Title: VIT_07s0005g00070 Uncharacterized protein in Vitis vinifera

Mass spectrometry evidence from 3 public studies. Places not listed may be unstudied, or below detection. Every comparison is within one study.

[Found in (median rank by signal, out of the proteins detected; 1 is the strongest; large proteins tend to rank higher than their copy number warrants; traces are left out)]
- leaf [#560 of 2900 (1 study)]
- leaf (Vitis vinifera with Grapevine red blotch virus) [#580 of 3000 (1 study)]
- berry mesocarp [#450 of 1400 (1 study)]
- leaf petiole (Vitis vinifera with Grapevine red blotch virus) [#970 of 4000 (1 study)]
- berry skin (Vitis vinifera with Vitis berlandieri with Vitis riparia) [#530 of 1000 (1 study)]
- young leaf [#820 of 2400 (1 study)]
- young leaf (Vitis vinifera with Grapevine red blotch virus) [#870 of 2400 (1 study)]
- leaf petiole [#1100 of 3900 (1 study)]
- berry skin [#660 of 1000 (1 study)]